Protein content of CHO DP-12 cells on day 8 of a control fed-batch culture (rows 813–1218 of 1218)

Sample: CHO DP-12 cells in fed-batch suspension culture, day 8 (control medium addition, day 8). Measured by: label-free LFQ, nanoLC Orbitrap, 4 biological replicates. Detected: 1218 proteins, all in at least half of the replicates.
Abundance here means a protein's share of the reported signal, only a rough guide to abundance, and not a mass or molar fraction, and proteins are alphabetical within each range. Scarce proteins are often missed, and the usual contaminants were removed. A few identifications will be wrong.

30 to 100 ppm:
Symbol,Description
Acadvl,"Very long-chain specific acyl-CoA dehydrogenase, mitochondrial"
Aco1,Cytoplasmic aconitate hydratase
Acot1,"Acyl-coenzyme A thioesterase 2, mitochondrial"
Aifm1,Apoptosis-inducing factor 1
Ap1g1,AP-1 complex subunit gamma
Ap2b1,AP complex subunit beta
Ap2m1,
Ap3b1,AP-3 complex subunit beta
Aqr,RNA helicase aquarius
Arl1,
Atp5if1,"ATPase inhibitor, mitochondrial"
Bax,Apoptosis regulator BAX
Bphl,Biphenyl hydrolase like
Bzw2,eIF5-mimic protein 1
Capn1,
Carhsp1,Calcium-regulated heat stable protein 1
Cbx1,Chromobox 1
Ccdc43,Coiled-coil domain-containing protein 43
Cd44,CD44 antigen
Cdk4,
Cfap36,Cilia- and flagella-associated protein 36
CgPICR_000182,LIMA1
CgPICR_001351,Putative hydrolase RBBP9
CgPICR_001671,
CgPICR_002126,Nuclear cap-binding protein subunit 2
CgPICR_002253,UFD1L
CgPICR_002879,MRPS36
CgPICR_003328,
CgPICR_003390,
CgPICR_004036,
CgPICR_004541,DnaJ homolog subfamily C member 10
CgPICR_004959,
CgPICR_006008,Mitochondrial import inner membrane translocase subunit
CgPICR_006281,
CgPICR_006709,Oxysterol-binding protein
CgPICR_006751,TKFC
CgPICR_007171,SNRNP40
CgPICR_007506,Elongator complex protein 3
CgPICR_008868,
CgPICR_008984,ASAH1
CgPICR_009375,
CgPICR_010034,Structural maintenance of chromosomes protein
CgPICR_010618,
CgPICR_010963,UQCRC2
CgPICR_011116,
CgPICR_011592,
CgPICR_011811,BCLAF1
CgPICR_012486,SPTAN1
CgPICR_012506,Serine/threonine-protein phosphatase 2A activator
CgPICR_012772,Uroporphyrinogen decarboxylase
CgPICR_013204,
CgPICR_014501,NOTCH2NL
CgPICR_014502,NOTCH2
CgPICR_014623,XYLB
CgPICR_014773,
CgPICR_014817,Haloacid dehalogenase-like hydrolase domain-containing protein 1A
CgPICR_014818,
CgPICR_015706,EEA1
CgPICR_015900,Ubiquitin carboxyl-terminal hydrolase
CgPICR_015984,Terpene cyclase/mutase family member
CgPICR_016851,Vesicle-fusing ATPase
CgPICR_017354,Galectin
CgPICR_018049,PRPF6
CgPICR_018175,CD2AP
CgPICR_018744,Aminopeptidase
CgPICR_020423,Metalloproteinase inhibitor 1
CgPICR_020968,VASP
CgPICR_021131,
CgPICR_021359,ETHE1
CHCR2,Carbonyl reductase (NADPH)
Crkl,Crk-like protein
Cstf3,Cleavage stimulation factor 77 kDa subunit
Ctnnbl1,Beta-catenin-like protein 1
Ctsa,Carboxypeptidase
Cul2,Cullin-2
CUNH12orf57,Protein C10
Cwc15,Spliceosome-associated protein CWC15 homolog
Cyb5r3,NADH-cytochrome b5 reductase
D2hgdh,"D-2-hydroxyglutarate dehydrogenase, mitochondrial"
Dctn4,Dynactin subunit 4
Ddt,D-dopachrome decarboxylase
Ddx39,ATP-dependent RNA helicase DDX39
Ddx46,Putative ATP-dependent RNA helicase DDX46-like protein
Dnajb1,DnaJ heat shock protein family (Hsp40) member B1
Dnajc3,
Dr1,Protein Dr1
Drg1,Developmentally-regulated GTP-binding protein 1
Eif2b1,
Eif3m,Eukaryotic translation initiation factor 3 subunit M
Eif4ebp1,Eukaryotic translation initiation factor 4E-binding protein 1
Ewsr1,Uncharacterized protein
Fhl2,Four and a half LIM domains 2
Fhl3,Four and a half LIM domains protein 3
Fnta,FNTA
Gcdh,Glutaryl-CoA dehydrogenase
GFM1,"Elongation factor G, mitochondrial"
Gja1,Gap junction protein
Gmfb,Glia maturation factor
Gnl1,Guanine nucleotide-binding protein-like 1
Gnpda2,Glucosamine-6-phosphate isomerase 2-like protein
Gorasp2,
Gpx1,Glutathione peroxidase
Gsk3a,Glycogen synthase kinase-3 alpha-like protein
H671_1g0448,BRISC and BRCA1-A complex member 1-like protein
H671_1g1368,Ubiquitin carboxyl-terminal hydrolase
H671_1g2631,Gamma-interferon-inducible lysosomal thiol reductase-like protein
H671_1g3098,Purine-rich element-binding protein gamma-like protein
H671_1g3423,Peroxisomal carnitine O-octanoyltransferase isoform 1
H671_1g3742,Cornifin-A-like protein
H671_2g5683,Peptidylprolyl isomerase domain and WD repeat-containing protein 1
H671_2g5687,Neurolysin
H671_2g6339,Chymotrypsin-C-like protein
H671_2g6905,NADH dehydrogenase [ubiquinone] flavoprotein 2
H671_3g10023,Mini-chromosome maintenance complex-binding protein
H671_3g10110,Switch-associated protein 70
H671_3g8635,Elongation factor Tu GTP-binding domain-containing protein 1
H671_3g8975,Zinc finger protein
H671_4g11656,Translation initiation factor eIF-2B subunit epsilon-like protein
H671_4g12611,Ubiquitin carboxyl-terminal hydrolase
H671_4g12678,Microtubule-associated protein
H671_4g12806,Coproporphyrinogen-III oxidase
H671_4g13275,Mevalonate kinase
H671_8g19531,SET and MYND domain-containing protein 5
H671_xg20530,E3 ubiquitin-protein ligase
Hcfc1,
Hectd1,E3 ubiquitin-protein ligase
Hist2h2ac,Histone H3
I79_000237,Zinc finger CCCH domain-containing protein 18
I79_000452,tRNA (adenine(58)-N(1))-methyltransferase non-catalytic subunit TRM6
I79_000864,Lipoma-preferred partner
I79_000928,Small ribosomal subunit protein uS7m
I79_001340,Serine/threonine-protein kinase WNK2
I79_001449,"2,5-phosphodiesterase 12"
I79_001884,FAS-associated factor 1
I79_002015,Kanadaptin
I79_002163,Poly(A)-specific ribonuclease PARN
I79_002600,Protein AAR2 homolog
I79_002879,ADP-ribosylation factor GTPase-activating protein 2
I79_003072,"Peroxisomal 3,2-trans-enoyl-CoA isomerase"
I79_003120,RNA-binding protein 28
I79_003354,DNA helicase
I79_003524,Autophagy-related protein 3
I79_003770,Microtubule-associated protein 1A
I79_003818,RNA polymerase II-associated protein 1
I79_004546,BolA-like protein 1
I79_004663,Cytoplasmic dynein 1 heavy chain 1
I79_004785,Septin-9
I79_004974,Retrovirus-related Gag polyprotein
I79_005446,Histidine triad nucleotide-binding protein 1
I79_005614,HEAT repeat-containing protein 3
I79_005804,Enhanced at puberty protein 1
I79_005967,Rho guanine nucleotide exchange factor 6
I79_006174,Aminopeptidase
I79_006764,Acidic leucine-rich nuclear phosphoprotein 32 family member A
I79_007152,tRNA (guanine(26)-N(2))-dimethyltransferase
I79_007228,Epidermal growth factor receptor kinase substrate 8
I79_007401,L-fucose kinase
I79_007624,Rho-associated protein kinase 2
I79_008355,tRNA (guanine(26)-N(2))-dimethyltransferase
I79_008479,Eukaryotic translation elongation factor 1 epsilon-1
I79_009102,Tetratricopeptide repeat protein 27
I79_009215,Glutathione peroxidase
I79_009307,Putative hydroxypyruvate isomerase
I79_009555,Glutamine synthetase
I79_010108,Phosducin-like protein 3
I79_010649,E3 SUMO-protein ligase RanBP2
I79_010774,RNA polymerase II-associated factor 1-like
I79_010838,ribose-5-phosphate isomerase
I79_011073,Lysosome-associated membrane glycoprotein 1
I79_011573,MAGUK p55 subfamily member 3
I79_011670,Serine/threonine-protein kinase 4
I79_012003,Omega-amidase NIT2
I79_012249,Coiled-coil domain-containing protein 22
I79_012269,Histone deacetylase 6
I79_012818,"Glycine cleavage system H protein, mitochondrial"
I79_012871,U4/U6.U5 tri-snRNP-associated protein 2
I79_012882,Macrophage-capping protein
I79_012984,V-type proton ATPase subunit E 1
I79_013072,Cold shock domain-containing protein E1
I79_013398,Protein arginine N-methyltransferase 5
I79_013789,Cordon-bleu protein-like 1
I79_014025,Zinc finger CCHC domain-containing protein 3
I79_014098,Cytoplasmic FMR1-interacting protein
I79_014182,Myosin-Ic
I79_014620,NIF3-like protein 1
I79_014922,BRISC complex subunit Abro1
I79_015021,Protein FAM21
I79_015198,Phosphatidylinositol-5-phosphate 4-kinase type-2 gamma
I79_016036,Sepiapterin reductase
I79_016283,Pleckstrin-likey-like domain family B member 3
I79_016611,Peptidylprolyl isomerase
I79_017470,Selenocysteine lyase
I79_017847,U4/U6 small nuclear ribonucleoprotein Prp31
I79_017874,Mixed lineage kinase domain-like protein
I79_018226,Tubulin-specific chaperone D
I79_018767,Retinal dehydrogenase 1
I79_018968,Arf-GAP domain and FG repeats-containing protein 2
I79_019099,Fermitin family-like 2
I79_019467,"Methylcrotonoyl-CoA carboxylase subunit alpha, mitochondrial"
I79_019614,Myosin-XVIIIa
I79_019750,Peroxiredoxin
I79_020261,Sialidase-2
I79_020426,Heterogeneous nuclear ribonucleoprotein U-like protein 1
I79_021012,Dynamin-1
I79_021853,Pre-mRNA-processing factor 40-like A
I79_022697,Protein unc-45-like A
I79_022702,ATP-dependent RNA helicase DDX19A
I79_023195,Putative GTP-binding protein Parf
I79_023494,Heterogeneous nuclear ribonucleoprotein U-like protein 2
I79_023969,Putative D-tyrosyl-tRNA(Tyr) deacylase 2
I79_023986,Nuclear fragile X mental retardation-interacting protein 2
I79_024686,UPF0586 protein C9orf41-like
I79_024882,non-specific serine/threonine protein kinase
I79_025784,Acyl-protein thioesterase 2
ilk,Scaffold protein ILK
Impdh1,Inosine-5-monophosphate dehydrogenase
Inppl1,"Phosphatidylinositol-3,4,5-trisphosphate 5-phosphatase 2-like protein"
ITPA,Inosine triphosphate pyrophosphatase
Kdelc1,KDEL motif-containing protein 1
Klc1,Kinesin light chain
Klc2,Kinesin light chain
Ldlr,
LSM3,U6 snRNA-associated Sm-like protein LSm3
Lxn,Latexin
Me2,Malic enzyme
Metap1,Methionine aminopeptidase
Mix23,Protein MIX23
mKIAA0890,Putative ATP-dependent RNA helicase DHX30
mKIAA1101,Serine/threonine-protein kinase OSR1
Mpp1,
Mrpl12,Large ribosomal subunit protein bL12m
NAT10,RNA cytidine acetyltransferase
Neo1,Neogenin
Nfs1,"Cysteine desulfurase, mitochondrial"
Nol10,Nucleolar protein 10
Nol3,Nucleolar protein 3
Nop58,NOP58
Ntmt1,Methyltransferase-like protein 11A
Nudcd3,NudC domain-containing protein 3
Nudt21,Cleavage and polyadenylation specificity factor subunit 5
PAICS,Phosphoribosylaminoimidazole carboxylase/phosphoribosylaminoimidazole succinocarboxamide synthetase
Paip1,Polyadenylate-binding protein-interacting protein 1
Pbdc1,Polysaccharide biosynthesis domain containing 1
Pcbp3,Poly(RC)-binding protein 3
Pck2,PCK2
Pcnp,
Pcyt1a,
Pes1,Pescadillo homolog
Pfn2,Profilin
Picalm,Phosphatidylinositol-binding clathrin assembly protein
Pmpca,
Pmpcb,Mitochondrial-processing peptidase subunit beta
Pofut2,GDP-fucose protein O-fucosyltransferase 2
Pold1,DNA polymerase
Pold3,DNA polymerase delta subunit 3
Ppfibp1,
Ppp2cb,Serine/threonine-protein phosphatase
Ppp6r3,PPP6R3
PROSC,Pyridoxal phosphate homeostasis protein
Psmb9,Proteasome subunit beta
Pter,Phosphotriesterase-related protein
Ptk2,Focal adhesion kinase 1
Pus7,Putative pseudouridylate synthase 7 isoform 1
Rab5c,small monomeric GTPase
Ranbp1,Ran-specific GTPase-activating protein
Rbm14,RNA-binding protein 14
Rbms1,"RNA-binding motif, single-stranded-interacting protein 1"
Rpl9,60S ribosomal protein L9
Rrm1,Ribonucleoside-diphosphate reductase
Rrm2,Ribonucleoside-diphosphate reductase subunit M2
SDHAF2,"Succinate dehydrogenase assembly factor 2, mitochondrial"
Snf8,Vacuolar-sorting protein SNF8
Snrpb2,U2 small nuclear ribonucleoprotein B
Snw1,SKIP_SNW domain-containing protein
Sod2,Superoxide dismutase
Srp72,Signal recognition particle subunit SRP72
Ssbp1,"Single-stranded DNA-binding protein, mitochondrial"
Szrd1,
Tfg,Protein TFG isoform X5
Tfip11,Tuftelin-interacting protein 11
Tiprl,TIP41-like protein
Tra2b,Transformer-2 protein-like beta
Trove2,60 kDa SS-A/Ro ribonucleoprotein
Tsen34,tRNA-splicing endonuclease subunit Sen34
Uba3,NEDD8-activating enzyme E1 catalytic subunit
Ube2m,NEDD8-conjugating enzyme Ubc12-like protein
Umps,Uridine 5'-monophosphate synthase
Usp9x,Putative ubiquitin carboxyl-terminal hydrolase FAF-X
Wdr26,WD repeat-containing protein 26
Xab2,Pre-mRNA-splicing factor SYF1-like protein
Zc3hav1,"Zinc finger CCCH type, antiviral 1"
Zpr1,Zinc finger protein ZPR1

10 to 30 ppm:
Gene name,Name
Aasdhppt,L-aminoadipate-semialdehyde dehydrogenase-phosphopantetheinyl transferase
Ahsa2,Activator of 90 kDa heat shock protein ATPase-like 2
Arhgef1,ARHGEF1
Atp6v1f,V-type proton ATPase subunit F
AU015228,General transcription factor IIE subunit 1
Cc2d1b,Coiled-coil and C2 domain-containing protein 1B
Ccdc25,Coiled-coil domain-containing protein 25
CgPICR_000308,
CgPICR_002263,Putative tRNA (Uracil-5-)-methyltransferase-like isoform 1
CgPICR_002730,
CgPICR_002889,
CgPICR_003012,CAST
CgPICR_004161,
CgPICR_006354,GPN-loop GTPase
CgPICR_008446,UDP-glucose 6-dehydrogenase
CgPICR_009754,
CgPICR_010519,Sulfhydryl oxidase
CgPICR_013643,
CgPICR_016634,TP53-regulated inhibitor of apoptosis 1-like protein
CgPICR_018489,SUMO-activating enzyme subunit 2
CgPICR_022281,
Ciao1,Probable cytosolic iron-sulfur protein assembly protein CIAO1
Cops5,COP9 signalosome complex subunit 5
Cul4a,Cullin-4A
Dnaja3,Putative dnaJ subfamily A member 3
Eef2k,EEF2K
Erc1,ELKS/RAB6-interacting/CAST family member 1
FTSJ1,Putative tRNA (cytidine(32)/guanosine(34)-2-O)-methyltransferase
Gnl3,Guanine nucleotide-binding protein-like 3
H671_1g3527,WASH complex subunit 7-like protein
H671_21391,EH domain-containing protein 2
H671_2g5605,Brain acid soluble protein 1
H671_3g8828,Drebrin-like protein
H671_4g12028,39S ribosomal protein L39
H671_4g12895,CAP-Gly domain-containing linker protein 2
H671_4g13289,cAMP-dependent protein kinase type II-beta regulatory subunit-like protein
H671_5g14444,Deoxyhypusine hydroxylase-like protein
H671_7g18416,N-acetylglucosamine-6-phosphate deacetylase
H671_8g19702,Ubiquitin-protein ligase E3C
H671_xg20119,UDP-N-acetylglucosamine--peptide N-acetylglucosaminyltransferase subunit
H671_xg20731,Acyl-coenzyme A thioesterase 9
H671_xg20763,Ubiquitin-like protein 4A-like protein
I79_000029,ATP-dependent 6-phosphofructokinase
I79_000124,Tropomodulin-3
I79_000890,5-formyltetrahydrofolate cyclo-ligase
I79_001511,Protein KIAA1967-like
I79_001876,Ribosome-binding protein 1
I79_003040,Dihydrolipoamide acetyltransferase component of pyruvate dehydrogenase complex
I79_003145,Nuclear-interacting partner of ALK
I79_004351,Ribonucloprotein
I79_004830,Importin-9
I79_005983,Centrosomal protein of 170 kDa
I79_006148,"2-oxoisovalerate dehydrogenase subunit beta, mitochondrial"
I79_008200,Scaffold attachment factor B1
I79_008572,HCLS1-binding protein 3
I79_009070,Putative ATP-dependent RNA helicase DDX27
I79_009814,Gamma-glutamylaminecyclotransferase
I79_011811,A-kinase anchor protein 8
I79_013245,Lipase
I79_014904,Pre-rRNA-processing protein TSR1-like
I79_015230,Thiamine pyrophosphokinase
I79_015294,HEAT repeat-containing protein 1
I79_015845,ADP-ribosylation factor GTPase-activating protein 3
I79_016328,Serine/threonine-protein phosphatase 4 regulatory subunit 1
I79_016350,Integrin beta
I79_016924,Coiled-coil domain-containing protein 6
I79_017818,ATP-binding cassette sub-family F member 3
I79_017867,Prolyl endopeptidase
I79_017926,Protein TSSC1
I79_018161,Membrane-associated phosphatidylinositol transfer protein 1
I79_021114,Pre-mRNA-processing factor 6
I79_024278,Protein transport protein Sec24D
Las1l,LAS1-like protein
Mrps27,Small ribosomal subunit protein mS27
Msh6,DNA mismatch repair protein
Naa25,TPR_REGION domain-containing protein
Nckap1,Nck-associated protein 1
Nt5c2,Cytosolic purine 5-nucleotidase
NUBP2,Cytosolic Fe-S cluster assembly factor NUBP2
Pea15a,Phosphoprotein-enriched in astrocytes 15A
Polr1a,DNA-directed RNA polymerase I subunit RPA1
Polr1d,DNA-directed RNA polymerases I and III subunit RPAC2
Ppp4r3a,SMEK homolog 1
Prkci,Non-specific serine/threonine protein kinase
Psmg4,"Proteasome (prosome, macropain) assembly chaperone 4"
Rab5b,small monomeric GTPase
Ramac,Protein FAM103A1
Rbm17,Splicing factor 45
Rexo2,"Oligoribonuclease, mitochondrial"
Rnf113a2,RING finger protein 113A
Rrp9,U3 small nucleolar RNA-interacting protein 2
Sap18,Histone deacetylase complex subunit SAP18
Scpep1,Carboxypeptidase
Scyl1,N-terminal kinase-like protein
Thoc6,Putative THO complex subunit 6 like protein
Tsn,TSN
Txlna,Alpha-taxilin
Ubr2,E3 ubiquitin-protein ligase
Vasn,Vasorin
Vps25,Vacuolar protein-sorting-associated protein 25
Wipi2,WD repeat domain phosphoinositide-interacting protein 2

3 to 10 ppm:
Symbol,Description
Anapc1,Anaphase-promoting complex subunit 1
CgPICR_000869,
CgPICR_012822,
Ddx19b,ATP-dependent RNA helicase DDX19B
Dph2,2-(3-amino-3-carboxypropyl)histidine synthase subunit 2
FTSJ3,pre-rRNA processing protein FTSJ3
Gnl3l,Guanine nucleotide-binding protein-like 3-like protein
H671_21636,Beta-soluble NSF attachment protein
I79_010972,5-nucleotidase domain-containing protein 1
I79_016219,Pseudouridylate synthase RPUSD2
Rras2,Ras-related protein R-Ras2

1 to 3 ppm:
Symbol,Name
CgPICR_008036,CTP synthase
CgPICR_011396,CECR5